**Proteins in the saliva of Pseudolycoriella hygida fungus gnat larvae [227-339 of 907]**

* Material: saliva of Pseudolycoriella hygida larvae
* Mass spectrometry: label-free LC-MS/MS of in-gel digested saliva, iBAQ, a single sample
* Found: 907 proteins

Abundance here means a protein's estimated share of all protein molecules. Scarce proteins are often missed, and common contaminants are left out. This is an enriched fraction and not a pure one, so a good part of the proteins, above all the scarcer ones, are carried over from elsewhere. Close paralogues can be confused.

Bhyg_12845-RAproteinName:"SimilartoRpS14 (Bhyg_12845-RA protein Name:Similar to RpS14b 40S ribosomal protein S14b (Drosophila melanogaster) AED:0.09 eAED:0.09 QI:303): 470 ppm; Bhyg_00482-RAproteinName:"SimilartoAIHAg (Bhyg_00482-RA protein Name:Similar to AIH Agmatine deiminase (Arabidopsis thaliana) AED:0.39 eAED:0.53 QI:2): 470 ppm; Bhyg_10270-RAproteinName:"Similartoobst- (Bhyg_10270-RA protein Name:Similar to obst-E Protein obstructor-E (Drosophila melanogaster) AED:0.21 eAED:0.20 QI:51): 470 ppm; Bhyg_06562-RAproteinName:"Proteinofunkno (Bhyg_06562-RA protein Name:Protein of unknown function AED:0.53 eAED:0.59 QI:61): 470 ppm; Bhyg_07690-RAproteinName:"SimilartoRpL28 (Bhyg_07690-RA protein Name:Similar to RpL28 60S ribosomal protein L28 (Drosophila melanogaster) AED:0.17 eAED:0.17 QI:286): 470 ppm; Bhyg_15880-RAproteinName:"SimilartoRpL30 (Bhyg_15880-RA protein Name:Similar to RpL30 60S ribosomal protein L30 (Spodoptera frugiperda) AED:0.20 eAED:0.20 QI:533): 470 ppm; Bhyg_10185-RAproteinName:"Proteinofunkno (Bhyg_10185-RA protein Name:Protein of unknown function AED:0.52 eAED:0.54 QI:0): 470 ppm; Bhyg_05554-RAproteinName:"SimilartocelDE (Bhyg_05554-RA protein Name:Similar to celD Endoglucanase E-4 (Thermobifida fusca) AED:0.09 eAED:0.09 QI:196): 460 ppm.
Bhyg_04312-RAproteinName:"SimilartoRpl23 (Bhyg_04312-RA protein Name:Similar to Rpl23a 60S ribosomal protein L23a (Rattus norvegicus) AED:0.22 eAED:0.23 QI:82): 450 ppm; Bhyg_16754-RAproteinName:"SimilartoK12H4 (Bhyg_16754-RA protein Name:Similar to K12H4.7 Putative serine protease K12H4.7 (Caenorhabditis elegans) AED:0.06 eAED:0.06 QI:234): 450 ppm; Bhyg_14472-RAproteinName:"SimilartoGST1G (Bhyg_14472-RA protein Name:Similar to GST1 Glutathione S-transferase 1 (Manduca sexta) AED:0.27 eAED:0.30 QI:0): 450 ppm; Bhyg_10415-RAproteinName:"SimilartoElong (Bhyg_10415-RA protein Name:Similar to Elongation factor 1-gamma (Artemia salina) AED:0.23 eAED:0.23 QI:62): 440 ppm; Bhyg_08964-RAproteinName:"Proteinofunkno (Bhyg_08964-RA protein Name:Protein of unknown function AED:0.11 eAED:0.06 QI:0): 440 ppm; Bhyg_07323-RAproteinName:"SimilartoRanGT (Bhyg_07323-RA protein Name:Similar to Ran GTP-binding nuclear protein Ran (Drosophila melanogaster) AED:0.06 eAED:0.06 QI:676): 440 ppm; Bhyg_02702-RAproteinName:"SimilartoPGRP- (Bhyg_02702-RA protein Name:Similar to PGRP-2 Peptidoglycan-recognition protein 2 (Holotrichia diomphalia) AED:0.03 eAED:0.03 QI:380): 430 ppm; Bhyg_01547-RAproteinName:"SimilartoGluta (Bhyg_01547-RA protein Name:Similar to Glutathione S-transferase (Musca domestica) AED:0.22 eAED:0.22 QI:111): 430 ppm.
Bhyg_14586-RAproteinName:"SimilartoCTT-6 (Bhyg_14586-RA protein Name:Similar to CTT-6 Globin CTT-VI (Chironomus thummi thummi) AED:0.36 eAED:0.36 QI:582): 430 ppm; Bhyg_05594-RAproteinName:"SimilartoCP12F (Bhyg_05594-RA protein Name:Similar to CP12 Flexible cuticle protein 12 (Hyalophora cecropia) AED:0.02 eAED:0.02 QI:0): 430 ppm; Bhyg_02175-RAproteinName:"Proteinofunkno (Bhyg_02175-RA protein Name:Protein of unknown function AED:0.15 eAED:0.15 QI:423): 430 ppm; Bhyg_12479-RAproteinName:"SimilartoHINT1 (Bhyg_12479-RA protein Name:Similar to HINT1 Histidine triad nucleotide-binding protein 1 (Bos taurus) AED:0.17 eAED:0.17 QI:0): 420 ppm; Bhyg_08863-RAproteinName:"SimilartoplyAP (Bhyg_08863-RA protein Name:Similar to plyA Probable pectate lyase A (Neosartorya fumigata (strain CEA10 / CBS 144.89 / FGSC A1163)) AED:0.08 eAED:0.08 QI:0): 420 ppm; Bhyg_04199-RAproteinName:"SimilartoChymo (Bhyg_04199-RA protein Name:Similar to Chymotrypsin BI (Penaeus vannamei) AED:0.01 eAED:0.01 QI:194): 420 ppm; Bhyg_09794-RAproteinName:"SimilartoCbsCy (Bhyg_09794-RA protein Name:Similar to Cbs Cystathionine beta-synthase (Rattus norvegicus) AED:0.22 eAED:0.23 QI:0): 420 ppm; Bhyg_03011-RAproteinName:"SimilartoPYGLG (Bhyg_03011-RA protein Name:Similar to PYGL Glycogen phosphorylase, liver form (Ovis aries) AED:0.79 eAED:0.79 QI:0): 420 ppm.
Bhyg_05852-RAproteinName:"Proteinofunkno (Bhyg_05852-RA protein Name:Protein of unknown function AED:0.12 eAED:0.12 QI:58): 420 ppm; Bhyg_08923-RAproteinName:"SimilartoRpS44 (Bhyg_08923-RA protein Name:Similar to RpS4 40S ribosomal protein S4 (Carabus granulatus) AED:0.21 eAED:0.21 QI:97): 410 ppm; Bhyg_09267-RAproteinName:"Proteinofunkno (Bhyg_09267-RA protein Name:Protein of unknown function AED:0.05 eAED:0.05 QI:493): 410 ppm; Bhyg_17593-RAproteinName:"SimilartoCHYM2 (Bhyg_17593-RA protein Name:Similar to CHYM2 Chymotrypsin-2 (Anopheles gambiae) AED:0.47 eAED:0.47 QI:33): 410 ppm; Bhyg_10249-RAproteinName:"Similartolap-2 (Bhyg_10249-RA protein Name:Similar to lap-2 Putative aminopeptidase W07G4.4 (Caenorhabditis elegans) AED:0.02 eAED:0.02 QI:545): 400 ppm; Bhyg_05672-RAproteinName:"SimilartoACY1A (Bhyg_05672-RA protein Name:Similar to ACY1 Aminoacylase-1 (Sus scrofa) AED:0.05 eAED:0.05 QI:13): 400 ppm; Bhyg_15023-RAproteinName:"SimilartoGldGl (Bhyg_15023-RA protein Name:Similar to Gld Glucose dehydrogenase): 400 ppm; Bhyg_13753-RAproteinName:"Proteinofunkno (Bhyg_13753-RA protein Name:Protein of unknown function AED:0.01 eAED:0.01 QI:29): 400 ppm.
Bhyg_13720-RAproteinName:"SimilartoPafah (Bhyg_13720-RA protein Name:Similar to Pafah1b3 Platelet-activating factor acetylhydrolase IB subunit alpha1 (Mus musculus) AED:0.00 eAED:0.00 QI:108): 390 ppm; Bhyg_14715-RAproteinName:"SimilartoHsc70 (Bhyg_14715-RA protein Name:Similar to Hsc70-3 Endoplasmic reticulum chaperone BiP (Drosophila melanogaster) AED:0.07 eAED:0.07 QI:823): 390 ppm; Bhyg_02957-RAproteinName:"SimilartoTryps (Bhyg_02957-RA protein Name:Similar to Trypsin Blo t 3 (Blomia tropicalis) AED:0.00 eAED:0.00 QI:247): 380 ppm; Bhyg_17161-RAproteinName:"Proteinofunkno (Bhyg_17161-RA protein Name:Protein of unknown function AED:0.01 eAED:0.01 QI:52): 380 ppm; Bhyg_12585-RAproteinName:"SimilartoLGR5L (Bhyg_12585-RA protein Name:Similar to LGR5 Leucine-rich repeat-containing G-protein coupled receptor 5 (Bos taurus) AED:0.59 eAED:0.59 QI:94): 370 ppm; Bhyg_15635-RAproteinName:"SimilartoPTGR1 (Bhyg_15635-RA protein Name:Similar to PTGR1 Prostaglandin reductase 1 (Bos taurus) AED:0.10 eAED:0.10 QI:291): 370 ppm; Bhyg_15698-RAproteinName:"SimilartoRpL22 (Bhyg_15698-RA protein Name:Similar to RpL22 60S ribosomal protein L22 (Drosophila melanogaster) AED:0.06 eAED:0.05 QI:95): 370 ppm; Bhyg_04779-RAproteinName:"SimilartoRpL76 (Bhyg_04779-RA protein Name:Similar to RpL7 60S ribosomal protein L7 (Drosophila melanogaster) AED:0.42 eAED:0.42 QI:191): 370 ppm.
Bhyg_15394-RAproteinName:"SimilartoLrrc1 (Bhyg_15394-RA protein Name:Similar to Lrrc15 Leucine-rich repeat-containing protein 15 (Rattus norvegicus) AED:0.00 eAED:0.00 QI:33): 360 ppm; Bhyg_04185-RAproteinName:"SimilartoGST1G (Bhyg_04185-RA protein Name:Similar to GST1 Glutathione S-transferase 1-1 (Lucilia cuprina) AED:0.00 eAED:0.00 QI:95): 360 ppm; Bhyg_09567-RAproteinName:"SimilartoMipp1 (Bhyg_09567-RA protein Name:Similar to Mipp1 Multiple inositol polyphosphate phosphatase 1 (Drosophila melanogaster) AED:0.00 eAED:0.00 QI:39): 360 ppm; Bhyg_12308-RAproteinName:"SimilartoAntig (Bhyg_12308-RA protein Name:Similar to Antigen 5 like allergen Cul n 1 (Culicoides nubeculosus) AED:0.06 eAED:0.16 QI:244): 350 ppm; Bhyg_01299-RAproteinName:"SimilartoRpL56 (Bhyg_01299-RA protein Name:Similar to RpL5 60S ribosomal protein L5 (Drosophila melanogaster) AED:0.13 eAED:0.13 QI:97): 350 ppm; Bhyg_16628-RAproteinName:"SimilartoPcdPt (Bhyg_16628-RA protein Name:Similar to Pcd Pterin-4-alpha-carbinolamine dehydratase (Drosophila virilis) AED:0.08 eAED:0.08 QI:250): 350 ppm; Bhyg_10694-RAproteinName:"Proteinofunkno (Bhyg_10694-RA protein Name:Protein of unknown function AED:0.00 eAED:0.00 QI:80): 340 ppm; Bhyg_11455-RAproteinName:"SimilartoGstS1 (Bhyg_11455-RA protein Name:Similar to GstS1 Glutathione S-transferase (Anopheles gambiae) AED:0.02 eAED:0.02 QI:298): 340 ppm.
Bhyg_05157-RAproteinName:"SimilartoRpS23 (Bhyg_05157-RA protein Name:Similar to RpS23 40S ribosomal protein S23 (Drosophila melanogaster) AED:0.12 eAED:0.12 QI:90): 340 ppm; Bhyg_16781-RAproteinName:"SimilartoAPN2A (Bhyg_16781-RA protein Name:Similar to APN2 Aminopeptidase N (Manduca sexta) AED:0.08 eAED:0.09 QI:0): 340 ppm; Bhyg_10001-RAproteinName:"SimilartoGdhGl (Bhyg_10001-RA protein Name:Similar to Gdh Glutamate dehydrogenase, mitochondrial (Drosophila melanogaster) AED:0.46 eAED:0.46 QI:0): 330 ppm; Bhyg_12507-RAproteinName:"SimilartoPPAF1 (Bhyg_12507-RA protein Name:Similar to PPAF1 Phenoloxidase-activating factor 1 (Holotrichia diomphalia) AED:0.08 eAED:0.03 QI:15): 330 ppm; Bhyg_00817-RAproteinName:"SimilartoeIF-5 (Bhyg_00817-RA protein Name:Similar to eIF-5A Eukaryotic translation initiation factor 5A (Spodoptera frugiperda) AED:0.35 eAED:0.35 QI:0): 330 ppm; Bhyg_12681-RAproteinName:"Proteinofunkno (Bhyg_12681-RA protein Name:Protein of unknown function AED:0.40 eAED:0.40 QI:48): 330 ppm; Bhyg_02684-RAproteinName:"Proteinofunkno (Bhyg_02684-RA protein Name:Protein of unknown function AED:0.14 eAED:0.14 QI:0): 330 ppm; Bhyg_06443-RAproteinName:"SimilartoCNDP2 (Bhyg_06443-RA protein Name:Similar to CNDP2 Cytosolic non-specific dipeptidase (Bos taurus) AED:0.05 eAED:0.05 QI:152): 330 ppm.
Bhyg_11137-RAproteinName:"SimilartoManna (Bhyg_11137-RA protein Name:Similar to Mannan endo-1,4-beta-mannosidase (Cryptopygus antarcticus) AED:0.02 eAED:0.02 QI:0): 320 ppm; Bhyg_10531-RAproteinName:"Similartoobst- (Bhyg_10531-RA protein Name:Similar to obst-E Protein obstructor-E (Drosophila melanogaster) AED:0.27 eAED:0.25 QI:8): 320 ppm; Bhyg_12568-RAproteinName:"SimilartoSUSD2 (Bhyg_12568-RA protein Name:Similar to SUSD2 Sushi domain-containing protein 2 (Homo sapiens) AED:0.00 eAED:0.00 QI:187): 320 ppm; Bhyg_13990-RAproteinName:"SimilartoRpS34 (Bhyg_13990-RA protein Name:Similar to RpS3 40S ribosomal protein S3 (Drosophila melanogaster) AED:0.09 eAED:0.09 QI:189): 320 ppm; Bhyg_11118-RAproteinName:"SimilartoFERHF (Bhyg_11118-RA protein Name:Similar to FERH Ferritin subunit (Aedes aegypti) AED:0.26 eAED:0.26 QI:92): 310 ppm; Bhyg_16152-RAproteinName:"Proteinofunkno (Bhyg_16152-RA protein Name:Protein of unknown function AED:0.25 eAED:0.25 QI:0): 310 ppm; Bhyg_11693-RAproteinName:"Proteinofunkno (Bhyg_11693-RA protein Name:Protein of unknown function AED:0.22 eAED:0.20 QI:10): 310 ppm; Bhyg_10069-RAproteinName:"SimilartoRpS29 (Bhyg_10069-RA protein Name:Similar to RpS29 40S ribosomal protein S29 (Drosophila melanogaster) AED:0.01 eAED:0.01 QI:133): 310 ppm.
Bhyg_02053-RAproteinName:"SimilartoRpL27 (Bhyg_02053-RA protein Name:Similar to RpL27A 60S ribosomal protein L27a (Drosophila melanogaster) AED:0.30 eAED:0.30 QI:86): 310 ppm; Bhyg_04715-RAproteinName:"SimilartoCD109 (Bhyg_04715-RA protein Name:Similar to CD109 CD109 antigen (Homo sapiens) AED:0.92 eAED:0.95 QI:0): 310 ppm; Bhyg_04624-RAproteinName:"SimilartoRpS5a (Bhyg_04624-RA protein Name:Similar to RpS5a 40S ribosomal protein S5a (Drosophila melanogaster) AED:0.30 eAED:0.30 QI:0): 310 ppm; Bhyg_03409-RAproteinName:"SimilartoSCP2N (Bhyg_03409-RA protein Name:Similar to SCP2 Non-specific lipid-transfer protein (Fragment) (Gallus gallus) AED:0.10 eAED:0.10 QI:0): 300 ppm; Bhyg_16431-RAproteinName:"SimilartoPgkPh (Bhyg_16431-RA protein Name:Similar to Pgk Phosphoglycerate kinase (Drosophila melanogaster) AED:0.07 eAED:0.07 QI:264): 300 ppm; Bhyg_17665-RAproteinName:"Similartoyello (Bhyg_17665-RA protein Name:Similar to yellow-f2 L-dopachrome tautomerase yellow-f2 (Drosophila melanogaster) AED:0.07 eAED:0.07 QI:0): 300 ppm; Bhyg_02783-RAproteinName:"SimilartoeEF1b (Bhyg_02783-RA protein Name:Similar to eEF1beta Probable elongation factor 1-beta (Drosophila melanogaster) AED:0.04 eAED:0.04 QI:20): 290 ppm; Bhyg_17116-RAproteinName:"SimilartocpqCa (Bhyg_17116-RA protein Name:Similar to cpq Carboxypeptidase Q (Xenopus laevis) AED:0.04 eAED:0.04 QI:145): 290 ppm.
Bhyg_01660-RAproteinName:"SimilartoGSTM2 (Bhyg_01660-RA protein Name:Similar to GSTM2 Glutathione S-transferase 2 (Gallus gallus) AED:0.36 eAED:0.36 QI:440): 290 ppm; Bhyg_05190-RAproteinName:"SimilartoAAEL0 (Bhyg_05190-RA protein Name:Similar to AAEL007818 Trypsin 3A1 (Aedes aegypti) AED:0.56 eAED:0.56 QI:0): 290 ppm; Bhyg_15078-RAproteinName:"SimilartoGOT1A (Bhyg_15078-RA protein Name:Similar to GOT1 Aspartate aminotransferase, cytoplasmic (Pan troglodytes) AED:0.06 eAED:0.06 QI:182): 290 ppm; Bhyg_06715-RAproteinName:"Proteinofunkno (Bhyg_06715-RA protein Name:Protein of unknown function AED:0.00 eAED:0.00 QI:31): 290 ppm; Bhyg_08305-RAproteinName:"SimilartoGluta (Bhyg_08305-RA protein Name:Similar to Glutathione S-transferase (Blattella germanica) AED:0.00 eAED:0.00 QI:231): 290 ppm; Bhyg_16801-RAproteinName:"SimilartoPPAF2 (Bhyg_16801-RA protein Name:Similar to PPAF2 Phenoloxidase-activating factor 2 (Holotrichia diomphalia) AED:0.10 eAED:0.10 QI:310): 280 ppm; Bhyg_08770-RAproteinName:"Proteinofunkno (Bhyg_08770-RA protein Name:Protein of unknown function AED:0.01 eAED:0.01 QI:107): 280 ppm; Bhyg_10612-RAproteinName:"SimilartoRpL46 (Bhyg_10612-RA protein Name:Similar to RpL4 60S ribosomal protein L4 (Drosophila melanogaster) AED:0.11 eAED:0.11 QI:127): 280 ppm.
Bhyg_12991-RAproteinName:"Proteinofunkno (Bhyg_12991-RA protein Name:Protein of unknown function AED:0.44 eAED:0.45 QI:0): 280 ppm; Bhyg_04976-RAproteinName:"Proteinofunkno (Bhyg_04976-RA protein Name:Protein of unknown function AED:0.08 eAED:0.35 QI:51): 270 ppm; Bhyg_09394-RAproteinName:"Proteinofunkno (Bhyg_09394-RA protein Name:Protein of unknown function AED:0.28 eAED:0.41 QI:0): 270 ppm; Bhyg_04194-RAproteinName:"Proteinofunkno (Bhyg_04194-RA protein Name:Protein of unknown function AED:0.17 eAED:0.15 QI:0): 270 ppm; Bhyg_15854-RAproteinName:"SimilartoCP12F (Bhyg_15854-RA protein Name:Similar to CP12 Flexible cuticle protein 12 (Hyalophora cecropia) AED:0.05 eAED:0.05 QI:44): 270 ppm; Bhyg_15180-RAproteinName:"Proteinofunkno (Bhyg_15180-RA protein Name:Protein of unknown function AED:0.23 eAED:0.27 QI:124): 270 ppm; Bhyg_01607-RAproteinName:"SimilartoRpl26 (Bhyg_01607-RA protein Name:Similar to Rpl26 60S ribosomal protein L26 (Mus musculus) AED:0.47 eAED:0.47 QI:0): 270 ppm; Bhyg_14519-RAproteinName:"SimilartofabG3: 270 ppm.
Bhyg_09091-RAproteinName:"SimilartobprBa (Bhyg_09091-RA protein Name:Similar to bpr Bacillopeptidase F (Bacillus subtilis (strain 168)) AED:0.00 eAED:0.00 QI:16): 270 ppm; Bhyg_16285-RAproteinName:"SimilartoReg1L (Bhyg_16285-RA protein Name:Similar to Reg1 Lithostathine (Rattus norvegicus) AED:0.06 eAED:0.06 QI:14): 270 ppm; Bhyg_15621-RAproteinName:"SimilartoREEP5 (Bhyg_15621-RA protein Name:Similar to REEP5 Receptor expression-enhancing protein 5 (Pongo abelii) AED:0.17 eAED:0.17 QI:0): 260 ppm; Bhyg_11624-RAproteinName:"Proteinofunkno (Bhyg_11624-RA protein Name:Protein of unknown function AED:0.47 eAED:0.48 QI:85): 260 ppm; Bhyg_04322-RAproteinName:"Proteinofunkno (Bhyg_04322-RA protein Name:Protein of unknown function AED:0.00 eAED:0.00 QI:84): 260 ppm; Bhyg_17236-RAproteinName:"SimilartoCG168 (Bhyg_17236-RA protein Name:Similar to CG16817 Uncharacterized protein CG16817 (Drosophila melanogaster) AED:0.25 eAED:0.25 QI:83): 260 ppm; Bhyg_16810-RAproteinName:"SimilartoRack1 (Bhyg_16810-RA protein Name:Similar to Rack1 Guanine nucleotide-binding protein subunit beta-like protein (Drosophila melanogaster) AED:0.17 eAED:0.17 QI:210): 260 ppm; Bhyg_13371-RAproteinName:"SimilartoAnk3A (Bhyg_13371-RA protein Name:Similar to Ank3 Ankyrin-3 (Rattus norvegicus) AED:0.13 eAED:0.11 QI:0): 260 ppm.
Bhyg_15703-RAproteinName:"SimilartoCP12F (Bhyg_15703-RA protein Name:Similar to CP12 Flexible cuticle protein 12 (Hyalophora cecropia) AED:0.03 eAED:0.03 QI:516): 260 ppm; Bhyg_01661-RAproteinName:"SimilartoVha36 (Bhyg_01661-RA protein Name:Similar to Vha36-1 V-type proton ATPase subunit D 1 (Drosophila melanogaster) AED:0.10 eAED:0.10 QI:103): 260 ppm; Bhyg_06068-RAproteinName:"SimilartoRpL37 (Bhyg_06068-RA protein Name:Similar to RpL37A 60S ribosomal protein L37a (Drosophila melanogaster) AED:0.08 eAED:0.08 QI:220): 250 ppm; Bhyg_02794-RAproteinName:"Proteinofunkno (Bhyg_02794-RA protein Name:Protein of unknown function AED:0.06 eAED:0.06 QI:234): 250 ppm; Bhyg_10705-RAproteinName:"SimilartoIDH2I (Bhyg_10705-RA protein Name:Similar to IDH2 Isocitrate dehydrogenase): 250 ppm; Bhyg_08304-RAproteinName:"SimilartoUPB1B (Bhyg_08304-RA protein Name:Similar to UPB1 Beta-ureidopropionase (Pongo abelii) AED:0.11 eAED:0.12 QI:5): 250 ppm; Bhyg_02703-RAproteinName:"SimilartoTNXBT (Bhyg_02703-RA protein Name:Similar to TNXB Tenascin-X (Homo sapiens) AED:0.27 eAED:0.27 QI:0): 250 ppm; Bhyg_03904-RAproteinName:"Similartonas-4 (Bhyg_03904-RA protein Name:Similar to nas-4 Zinc metalloproteinase nas-4 (Caenorhabditis elegans) AED:0.31 eAED:0.33 QI:0): 250 ppm.
Bhyg_02349-RAproteinName:"SimilartoAGAP0 (Bhyg_02349-RA protein Name:Similar to AGAP009593 Zinc carboxypeptidase A 1 (Anopheles gambiae) AED:0.05 eAED:0.05 QI:571): 250 ppm; Bhyg_11341-RAproteinName:"SimilartoAPN2A (Bhyg_11341-RA protein Name:Similar to APN2 Aminopeptidase N (Manduca sexta) AED:0.05 eAED:0.05 QI:0): 250 ppm; Bhyg_01420-RAproteinName:"SimilartoGDI1R (Bhyg_01420-RA protein Name:Similar to GDI1 Rab GDP dissociation inhibitor alpha (Pongo pygmaeus) AED:0.27 eAED:0.31 QI:0): 240 ppm; Bhyg_03654-RAproteinName:"SimilartoXYL4E (Bhyg_03654-RA protein Name:Similar to XYL4 Endo-1,4-beta-xylanase 4 (Magnaporthe oryzae (strain 70-15 / ATCC MYA-4617 / FGSC 8958)) AED:0.41 eAED:0.43 QI:96): 240 ppm; Bhyg_08632-RAproteinName:"Proteinofunkno (Bhyg_08632-RA protein Name:Protein of unknown function AED:0.69 eAED:0.96 QI:0): 240 ppm; Bhyg_04209-RAproteinName:"SimilartoChymo (Bhyg_04209-RA protein Name:Similar to Chymotrypsin-elastase inhibitor ixodidin (Rhipicephalus microplus) AED:0.00 eAED:0.00 QI:50): 240 ppm; Bhyg_17450-RAproteinName:"SimilartoRPL66 (Bhyg_17450-RA protein Name:Similar to RPL6 60S ribosomal protein L6 (Chinchilla lanigera) AED:0.00 eAED:0.00 QI:0): 240 ppm; Bhyg_04001-RAproteinName:"SimilartoALDH1 (Bhyg_04001-RA protein Name:Similar to ALDH1A1 Retinal dehydrogenase 1 (Oryctolagus cuniculus) AED:0.12 eAED:0.12 QI:138): 240 ppm.
Bhyg_06199-RAproteinName:"SimilartovrdAV (Bhyg_06199-RA protein Name:Similar to vrdA Versiconal hemiacetal acetate reductase (Aspergillus parasiticus) AED:0.24 eAED:0.24 QI:105): 230 ppm.